== PF14_0045 (Uncharacterized protein PF3D7_1404800) in Plasmodium falciparum ==

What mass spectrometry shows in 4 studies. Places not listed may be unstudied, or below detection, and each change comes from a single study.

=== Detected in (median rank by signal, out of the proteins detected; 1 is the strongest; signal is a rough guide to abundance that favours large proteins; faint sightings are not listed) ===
gametocytes: rank 1900 of 4300 (1 study)
cultured cells: rank 2400 of 3800 (2 studies, 2400 to 2500)
asexual blood stage (Plasmodium falciparum with Homo sapiens): rank 3200 of 5900 (1 study)

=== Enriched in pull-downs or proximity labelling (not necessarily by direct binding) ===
PhIL1-BirA-GFP with biotin vs wild-type 3D7 with biotin — streptavidin pull-downs from Plasmodium falciparum PfPhIL1-BirA-GFP blood-stage parasites vs streptavidin pull-downs from Plasmodium falciparum 3D7 blood-stage parasites — 3.4x (n=2)